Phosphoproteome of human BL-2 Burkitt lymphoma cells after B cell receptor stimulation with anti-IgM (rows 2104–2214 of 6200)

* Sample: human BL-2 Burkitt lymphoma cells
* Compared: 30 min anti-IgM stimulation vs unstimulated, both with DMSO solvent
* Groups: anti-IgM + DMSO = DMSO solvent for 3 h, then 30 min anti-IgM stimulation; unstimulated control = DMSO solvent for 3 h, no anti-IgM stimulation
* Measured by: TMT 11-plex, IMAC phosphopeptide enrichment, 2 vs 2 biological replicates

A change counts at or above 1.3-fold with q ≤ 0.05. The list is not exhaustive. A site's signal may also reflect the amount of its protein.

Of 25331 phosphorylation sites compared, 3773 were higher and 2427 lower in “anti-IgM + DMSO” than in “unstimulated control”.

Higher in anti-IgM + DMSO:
{"Gene name": "ARHGAP21", "Site": "S1713", "Accession": "Q5T5U3", "Name": "Rho GTPase-activating protein 21", "Fold change": "2.1x", "Replicates agreeing": "2/2"}
{"Gene name": "SYNE2", "Site": "S4136", "Accession": "Q8WXH0", "Name": "Nesprin-2", "Fold change": "2.1x", "Replicates agreeing": "2/2"}
{"Gene name": "ARRDC1", "Site": "S121", "Accession": "Q8N5I2", "Name": "Arrestin domain-containing protein 1", "Fold change": "2.1x", "Replicates agreeing": "2/2"}
{"Gene name": "SGTB", "Site": "S299", "Accession": "Q96EQ0", "Name": "Small glutamine-rich tetratricopeptide repeat-containing protein beta", "Fold change": "2.1x", "Replicates agreeing": "2/2"}
{"Gene name": "SENP5", "Site": "S465", "Accession": "Q96HI0", "Name": "Sentrin-specific protease 5", "Fold change": "2.1x", "Replicates agreeing": "2/2"}
{"Gene name": "PEX1", "Site": "S1209", "Accession": "O43933", "Name": "Peroxisomal ATPase PEX1", "Fold change": "2.1x", "Replicates agreeing": "2/2"}
{"Gene name": "PTK2B", "Site": "T842", "Accession": "Q14289", "Name": "Protein-tyrosine kinase 2-beta", "Fold change": "2.1x", "Replicates agreeing": "2/2"}
{"Gene name": "PCM1", "Site": "S1287", "Accession": "Q15154", "Name": "Pericentriolar material 1 protein", "Fold change": "2.1x", "Replicates agreeing": "2/2"}
{"Gene name": "CIC", "Site": "S2306", "Accession": "Q96RK0", "Name": "Protein capicua homolog", "Fold change": "2.1x", "Replicates agreeing": "2/2"}
{"Gene name": "RPL19", "Site": "S189", "Accession": "P84098", "Name": "Large ribosomal subunit protein eL19", "Fold change": "2.1x", "Replicates agreeing": "2/2"}
{"Gene name": "SPEN", "Site": "S1255 and/or T1258", "Accession": "Q96T58", "Name": "Msx2-interacting protein", "Fold change": "2.1x", "Replicates agreeing": "2/2"}
{"Gene name": "BOD1L1", "Site": "S1017", "Accession": "Q8NFC6", "Name": "Biorientation of chromosomes in cell division protein 1-like 1", "Fold change": "2.1x", "Replicates agreeing": "2/2"}
{"Gene name": "PPRC1", "Site": "S1144", "Accession": "Q5VV67", "Name": "Peroxisome proliferator-activated receptor gamma coactivator-related protein 1", "Fold change": "2.1x", "Replicates agreeing": "2/2"}
{"Gene name": "PHF20L1", "Site": "S433", "Accession": "A8MW92", "Name": "PHD finger protein 20-like protein 1", "Fold change": "2.1x", "Replicates agreeing": "2/2"}
{"Gene name": "THRAP3", "Site": "T381", "Accession": "Q9Y2W1", "Name": "Thyroid hormone receptor-associated protein 3", "Fold change": "2.1x", "Replicates agreeing": "2/2"}
{"Gene name": "LIMA1", "Site": "S604", "Accession": "Q9UHB6", "Name": "LIM domain and actin-binding protein 1", "Fold change": "2.1x", "Replicates agreeing": "2/2"}
{"Gene name": "NOL10", "Site": "S475", "Accession": "Q9BSC4", "Name": "Nucleolar protein 10", "Fold change": "2.1x", "Replicates agreeing": "2/2"}
{"Gene name": "MAP1S", "Site": "S900", "Accession": "Q66K74", "Name": "Microtubule-associated protein 1S", "Fold change": "2.1x", "Replicates agreeing": "2/2"}
{"Gene name": "STK10", "Site": "T14", "Accession": "O94804", "Name": "Serine/threonine-protein kinase 10", "Fold change": "2.1x", "Replicates agreeing": "2/2"}
{"Gene name": "SHCBP1", "Site": "S275", "Accession": "Q8NEM2", "Name": "SHC SH2 domain-binding protein 1", "Fold change": "2.1x", "Replicates agreeing": "2/2"}
{"Gene name": "CNOT3", "Site": "S294", "Accession": "O75175", "Name": "CCR4-NOT transcription complex subunit 3", "Fold change": "2.1x", "Replicates agreeing": "2/2"}
{"Gene name": "JCHAIN", "Site": "S48", "Accession": "P01591", "Name": "Immunoglobulin J chain", "Fold change": "2.1x", "Replicates agreeing": "2/2"}
{"Gene name": "JCHAIN", "Site": "S77", "Accession": "P01591", "Name": "Immunoglobulin J chain", "Fold change": "2.1x", "Replicates agreeing": "2/2"}
{"Gene name": "PPP1R9B", "Site": "S205", "Accession": "Q96SB3", "Name": "Neurabin-2", "Fold change": "2.1x", "Replicates agreeing": "2/2"}
{"Gene name": "NCAPD2", "Site": "S1330", "Accession": "Q15021", "Name": "Condensin complex subunit 1", "Fold change": "2.1x", "Replicates agreeing": "2/2"}
{"Gene name": "SAMSN1", "Site": "S74", "Accession": "Q9NSI8", "Name": "SAM domain-containing protein SAMSN-1", "Fold change": "2.1x", "Replicates agreeing": "2/2"}
{"Gene name": "UBASH3B", "Site": "S377", "Accession": "Q8TF42", "Name": "Ubiquitin-associated and SH3 domain-containing protein B", "Fold change": "2.1x", "Replicates agreeing": "2/2"}
{"Gene name": "SNX1", "Site": "S231", "Accession": "Q13596", "Name": "Sorting nexin-1", "Fold change": "2.1x", "Replicates agreeing": "2/2"}
{"Gene name": "PPP1R12A", "Site": "S618", "Accession": "O14974", "Name": "Protein phosphatase 1 regulatory subunit 12A", "Fold change": "2.1x", "Replicates agreeing": "2/2"}
{"Gene name": "MBP", "Site": "S112", "Accession": "P02686", "Name": "Myelin basic protein", "Fold change": "2.1x", "Replicates agreeing": "2/2"}
{"Gene name": "HECTD1", "Site": "S1345", "Accession": "Q9ULT8", "Name": "E3 ubiquitin-protein ligase HECTD1", "Fold change": "2.1x", "Replicates agreeing": "2/2"}
{"Gene name": "VAPB", "Site": "S156", "Accession": "O95292", "Name": "Vesicle-associated membrane protein-associated protein B/C", "Fold change": "2.1x", "Replicates agreeing": "2/2"}
{"Gene name": "ERC1", "Site": "S807", "Accession": "Q8IUD2", "Name": "ELKS/Rab6-interacting/CAST family member 1", "Fold change": "2.1x", "Replicates agreeing": "2/2"}
{"Gene name": "GIT2", "Site": "Y516", "Accession": "Q14161", "Name": "ARF GTPase-activating protein GIT2", "Fold change": "2.1x", "Replicates agreeing": "2/2"}
{"Gene name": "CIC", "Site": "S1194", "Accession": "Q96RK0", "Name": "Protein capicua homolog", "Fold change": "2.1x", "Replicates agreeing": "2/2"}
{"Gene name": "ATF2", "Site": "T69", "Accession": "P15336", "Name": "Cyclic AMP-dependent transcription factor ATF-2", "Fold change": "2.1x", "Replicates agreeing": "2/2"}
{"Gene name": "ATF7", "Site": "T53", "Accession": "P17544", "Name": "Cyclic AMP-dependent transcription factor ATF-7", "Fold change": "2.1x", "Replicates agreeing": "2/2"}
{"Gene name": "KIF26B", "Site": "S1605", "Accession": "Q2KJY2", "Name": "Kinesin-like protein KIF26B", "Fold change": "2.1x", "Replicates agreeing": "2/2"}
{"Gene name": "SAMD9", "Site": "S858", "Accession": "Q5K651", "Name": "Sterile alpha motif domain-containing protein 9", "Fold change": "2.1x", "Replicates agreeing": "2/2"}
{"Gene name": "KMT2D", "Site": "T3197", "Accession": "O14686", "Name": "Histone-lysine N-methyltransferase 2D", "Fold change": "2.1x", "Replicates agreeing": "2/2"}
{"Gene name": "HCLS1", "Site": "Y103", "Accession": "P14317", "Name": "Hematopoietic lineage cell-specific protein", "Fold change": "2.1x", "Replicates agreeing": "2/2"}
{"Gene name": "TAF7", "Site": "T172", "Accession": "Q15545", "Name": "Transcription initiation factor TFIID subunit 7", "Fold change": "2.1x", "Replicates agreeing": "2/2"}
{"Gene name": "LRRC41", "Site": "S276", "Accession": "Q15345", "Name": "Leucine-rich repeat-containing protein 41", "Fold change": "2.1x", "Replicates agreeing": "2/2"}
{"Gene name": "TOB1", "Site": "S268", "Accession": "P50616", "Name": "Protein Tob1", "Fold change": "2.1x", "Replicates agreeing": "2/2"}
{"Gene name": "POM121", "Site": "S378", "Accession": "Q96HA1", "Name": "Nuclear envelope pore membrane protein POM 121", "Fold change": "2.1x", "Replicates agreeing": "2/2"}
{"Gene name": "TCOF1", "Site": "T108", "Accession": "Q13428", "Name": "Treacle protein", "Fold change": "2.1x", "Replicates agreeing": "2/2"}
{"Gene name": "PJA2", "Site": "Y63", "Accession": "O43164", "Name": "E3 ubiquitin-protein ligase Praja-2", "Fold change": "2.1x", "Replicates agreeing": "2/2"}
{"Gene name": "PRICKLE3", "Site": "S482", "Accession": "O43900", "Name": "Prickle planar cell polarity protein 3", "Fold change": "2.1x", "Replicates agreeing": "2/2"}
{"Gene name": "PRKD3", "Site": "S252", "Accession": "O94806", "Name": "Serine/threonine-protein kinase D3", "Fold change": "2.1x", "Replicates agreeing": "2/2"}
{"Gene name": "LCK", "Site": "S102", "Accession": "P06239", "Name": "Tyrosine-protein kinase Lck", "Fold change": "2.1x", "Replicates agreeing": "2/2"}
{"Gene name": "CENPP", "Site": "S38", "Accession": "Q6IPU0", "Name": "Centromere protein P", "Fold change": "2.1x", "Replicates agreeing": "2/2"}
{"Gene name": "CDT1", "Site": "S73", "Accession": "Q9H211", "Name": "DNA replication factor Cdt1", "Fold change": "2.1x", "Replicates agreeing": "2/2"}
{"Gene name": "PELI1", "Site": "S293", "Accession": "Q96FA3", "Name": "E3 ubiquitin-protein ligase pellino homolog 1", "Fold change": "2.1x", "Replicates agreeing": "2/2"}
{"Gene name": "SLF2", "Site": "S340", "Accession": "Q8IX21", "Name": "SMC5-SMC6 complex localization factor protein 2", "Fold change": "2.1x", "Replicates agreeing": "2/2"}
{"Gene name": "CEP55", "Site": "T430", "Accession": "Q53EZ4", "Name": "Centrosomal protein of 55 kDa", "Fold change": "2.1x", "Replicates agreeing": "2/2"}

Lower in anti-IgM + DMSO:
{"Gene name": "VCPIP1", "Residue": "S747", "Accession": "Q96JH7", "Protein name": "Deubiquitinating protein VCPIP1", "Fold change": "1.8x", "Replicates agreeing": "2/2"}
{"Gene name": "NUMA1", "Residue": "S1853", "Accession": "Q14980", "Protein name": "Nuclear mitotic apparatus protein 1", "Fold change": "1.8x", "Replicates agreeing": "2/2"}
{"Gene name": "TOR1AIP1", "Residue": "S315", "Accession": "Q5JTV8", "Protein name": "Torsin-1A-interacting protein 1", "Fold change": "1.8x", "Replicates agreeing": "2/2"}
{"Gene name": "STIM2", "Residue": "S661", "Accession": "Q9P246", "Protein name": "Stromal interaction molecule 2", "Fold change": "1.8x", "Replicates agreeing": "2/2"}
{"Gene name": "CNNM4", "Residue": "S764", "Accession": "Q6P4Q7", "Protein name": "Metal transporter CNNM4", "Fold change": "1.8x", "Replicates agreeing": "2/2"}
{"Gene name": "SMARCA4", "Residue": "T1423", "Accession": "P51532", "Protein name": "SWI/SNF-related matrix-associated actin-dependent regulator of chromatin subfamily A member 4", "Fold change": "1.8x", "Replicates agreeing": "2/2"}
{"Gene name": "RB1", "Residue": "T841", "Accession": "P06400", "Protein name": "Retinoblastoma-associated protein", "Fold change": "1.8x", "Replicates agreeing": "2/2"}
{"Gene name": "TRA2B", "Residue": "S215", "Accession": "P62995", "Protein name": "Transformer-2 protein homolog beta", "Fold change": "1.8x", "Replicates agreeing": "2/2"}
{"Gene name": "RIF1", "Residue": "T2242", "Accession": "Q5UIP0", "Protein name": "Telomere-associated protein RIF1", "Fold change": "1.8x", "Replicates agreeing": "2/2"}
{"Gene name": "CCDC88C", "Residue": "S1825", "Accession": "Q9P219", "Protein name": "Protein Daple", "Fold change": "1.8x", "Replicates agreeing": "2/2"}
{"Gene name": "BLM", "Residue": "S269", "Accession": "P54132", "Protein name": "RecQ-like DNA helicase BLM", "Fold change": "1.8x", "Replicates agreeing": "2/2"}
{"Gene name": "RALGAPA1", "Residue": "T754", "Accession": "Q6GYQ0", "Protein name": "Ral GTPase-activating protein subunit alpha-1", "Fold change": "1.8x", "Replicates agreeing": "2/2"}
{"Gene name": "ETV6", "Residue": "S193", "Accession": "P41212", "Protein name": "Transcription factor ETV6", "Fold change": "1.8x", "Replicates agreeing": "2/2"}
{"Gene name": "SP140", "Residue": "S389", "Accession": "Q13342", "Protein name": "Nuclear body protein SP140", "Fold change": "1.8x", "Replicates agreeing": "2/2"}
{"Gene name": "DPYSL2", "Residue": "T509", "Accession": "Q16555", "Protein name": "Dihydropyrimidinase-related protein 2", "Fold change": "1.8x", "Replicates agreeing": "2/2"}
{"Gene name": "CENPF", "Residue": "S1674", "Accession": "P49454", "Protein name": "Centromere protein F", "Fold change": "1.8x", "Replicates agreeing": "2/2"}
{"Gene name": "ABCC1", "Residue": "S919", "Accession": "P33527", "Protein name": "Multidrug resistance-associated protein 1", "Fold change": "1.7x", "Replicates agreeing": "2/2"}
{"Gene name": "EXD2", "Residue": "S407", "Accession": "Q9NVH0", "Protein name": "Exonuclease 3'-5' domain-containing protein 2", "Fold change": "1.7x", "Replicates agreeing": "2/2"}
{"Gene name": "PRRC2A", "Residue": "T782", "Accession": "P48634", "Protein name": "Protein PRRC2A", "Fold change": "1.7x", "Replicates agreeing": "2/2"}
{"Gene name": "CHAMP1", "Residue": "S736", "Accession": "Q96JM3", "Protein name": "Chromosome alignment-maintaining phosphoprotein 1", "Fold change": "1.7x", "Replicates agreeing": "2/2"}
{"Gene name": "PLEKHO2", "Residue": "S390", "Accession": "Q8TD55", "Protein name": "Pleckstrin homology domain-containing family O member 2", "Fold change": "1.7x", "Replicates agreeing": "2/2"}
{"Gene name": "ANKS1A", "Residue": "S647", "Accession": "Q92625", "Protein name": "Ankyrin repeat and SAM domain-containing protein 1A", "Fold change": "1.7x", "Replicates agreeing": "2/2"}
{"Gene name": "NIFK", "Residue": "T223", "Accession": "Q9BYG3", "Protein name": "MKI67 FHA domain-interacting nucleolar phosphoprotein", "Fold change": "1.7x", "Replicates agreeing": "2/2"}
{"Gene name": "AKAP9", "Residue": "S31", "Accession": "Q99996", "Protein name": "A-kinase anchor protein 9", "Fold change": "1.7x", "Replicates agreeing": "2/2"}
{"Gene name": "CLASRP", "Residue": "S547", "Accession": "Q8N2M8", "Protein name": "CLK4-associating serine/arginine rich protein", "Fold change": "1.7x", "Replicates agreeing": "2/2"}
{"Gene name": "PNN", "Residue": "S552", "Accession": "Q9H307", "Protein name": "Pinin", "Fold change": "1.7x", "Replicates agreeing": "2/2"}
{"Gene name": "GTF3C2", "Residue": "T486", "Accession": "Q8WUA4", "Protein name": "General transcription factor 3C polypeptide 2", "Fold change": "1.7x", "Replicates agreeing": "2/2"}
{"Gene name": "OSBPL11", "Residue": "S181", "Accession": "Q9BXB4", "Protein name": "Oxysterol-binding protein-related protein 11", "Fold change": "1.7x", "Replicates agreeing": "2/2"}
{"Gene name": "DCP1A", "Residue": "S422", "Accession": "Q9NPI6", "Protein name": "mRNA-decapping enzyme 1A", "Fold change": "1.7x", "Replicates agreeing": "2/2"}
{"Gene name": "RANBP2", "Residue": "S128", "Accession": "P49792", "Protein name": "E3 SUMO-protein ligase RanBP2", "Fold change": "1.7x", "Replicates agreeing": "2/2"}
{"Gene name": "PSMA2", "Residue": "S14", "Accession": "P25787", "Protein name": "Proteasome subunit alpha type-2", "Fold change": "1.7x", "Replicates agreeing": "2/2"}
{"Gene name": "ZNF2", "Residue": "S140", "Accession": "Q9BSG1", "Protein name": "Zinc finger protein 2", "Fold change": "1.7x", "Replicates agreeing": "2/2"}
{"Gene name": "KIF20B", "Residue": "S1715", "Accession": "Q96Q89", "Protein name": "Kinesin-like protein KIF20B", "Fold change": "1.7x", "Replicates agreeing": "2/2"}
{"Gene name": "METAP2", "Residue": "S74", "Accession": "P50579", "Protein name": "Methionine aminopeptidase 2", "Fold change": "1.7x", "Replicates agreeing": "2/2"}
{"Gene name": "DPYSL2", "Residue": "S518", "Accession": "Q16555", "Protein name": "Dihydropyrimidinase-related protein 2", "Fold change": "1.7x", "Replicates agreeing": "2/2"}
{"Gene name": "DDX5", "Residue": "S498", "Accession": "P17844", "Protein name": "Probable ATP-dependent RNA helicase DDX5", "Fold change": "1.7x", "Replicates agreeing": "2/2"}
{"Gene name": "MAFG", "Residue": "S124", "Accession": "O15525", "Protein name": "Transcription factor MafG", "Fold change": "1.7x", "Replicates agreeing": "2/2"}
{"Gene name": "TACC3", "Residue": "S558", "Accession": "Q9Y6A5", "Protein name": "Transforming acidic coiled-coil-containing protein 3", "Fold change": "1.7x", "Replicates agreeing": "2/2"}
{"Gene name": "NSD1", "Residue": "S938", "Accession": "Q96L73", "Protein name": "Histone-lysine N-methyltransferase, H3 lysine-36 specific", "Fold change": "1.7x", "Replicates agreeing": "2/2"}
{"Gene name": "ADNP", "Residue": "S709", "Accession": "Q9H2P0", "Protein name": "Activity-dependent neuroprotector homeobox protein", "Fold change": "1.7x", "Replicates agreeing": "2/2"}
{"Gene name": "BAZ2A", "Residue": "S1770", "Accession": "Q9UIF9", "Protein name": "Bromodomain adjacent to zinc finger domain protein 2A", "Fold change": "1.7x", "Replicates agreeing": "2/2"}
{"Gene name": "ERC1", "Residue": "S17", "Accession": "Q8IUD2", "Protein name": "ELKS/Rab6-interacting/CAST family member 1", "Fold change": "1.7x", "Replicates agreeing": "2/2"}
{"Gene name": "PEAK1", "Residue": "T1165", "Accession": "Q9H792", "Protein name": "Inactive tyrosine-protein kinase PEAK1", "Fold change": "1.7x", "Replicates agreeing": "2/2"}
{"Gene name": "LAT2", "Residue": "S44", "Accession": "Q9GZY6", "Protein name": "Linker for activation of T-cells family member 2", "Fold change": "1.7x", "Replicates agreeing": "2/2"}
{"Gene name": "SCAF11", "Residue": "S961", "Accession": "Q99590", "Protein name": "Protein SCAF11", "Fold change": "1.7x", "Replicates agreeing": "2/2"}
{"Gene name": "TAF9", "Residue": "T178", "Accession": "Q16594", "Protein name": "Transcription initiation factor TFIID subunit 9", "Fold change": "1.7x", "Replicates agreeing": "2/2"}
{"Gene name": "NIFK", "Residue": "T220", "Accession": "Q9BYG3", "Protein name": "MKI67 FHA domain-interacting nucleolar phosphoprotein", "Fold change": "1.7x", "Replicates agreeing": "2/2"}
{"Gene name": "AGFG1", "Residue": "T170", "Accession": "P52594", "Protein name": "Arf-GAP domain and FG repeat-containing protein 1", "Fold change": "1.7x", "Replicates agreeing": "2/2"}
{"Gene name": "CUX1", "Residue": "T753", "Accession": "P39880-3", "Protein name": "Homeobox protein cut-like 1", "Fold change": "1.7x", "Replicates agreeing": "2/2"}
{"Gene name": "PSIP1", "Residue": "T141", "Accession": "O75475", "Protein name": "PC4 and SFRS1-interacting protein", "Fold change": "1.7x", "Replicates agreeing": "2/2"}
{"Gene name": "TNRC6A", "Residue": "S1270", "Accession": "Q8NDV7", "Protein name": "Trinucleotide repeat-containing gene 6A protein", "Fold change": "1.7x", "Replicates agreeing": "2/2"}
{"Gene name": "SP110", "Residue": "S380", "Accession": "Q9HB58", "Protein name": "Sp110 nuclear body protein", "Fold change": "1.7x", "Replicates agreeing": "2/2"}
{"Gene name": "UBL4A", "Residue": "S90", "Accession": "P11441", "Protein name": "Ubiquitin-like protein 4A", "Fold change": "1.7x", "Replicates agreeing": "2/2"}
{"Gene name": "TAF15", "Residue": "S433", "Accession": "Q92804", "Protein name": "TATA-binding protein-associated factor 2N", "Fold change": "1.7x", "Replicates agreeing": "2/2"}
{"Gene name": "AKAP11", "Residue": "T981", "Accession": "Q9UKA4", "Protein name": "A-kinase anchor protein 11", "Fold change": "1.7x", "Replicates agreeing": "2/2"}
{"Gene name": "GPRIN1", "Residue": "S615", "Accession": "Q7Z2K8", "Protein name": "G protein-regulated inducer of neurite outgrowth 1", "Fold change": "1.7x", "Replicates agreeing": "2/2"}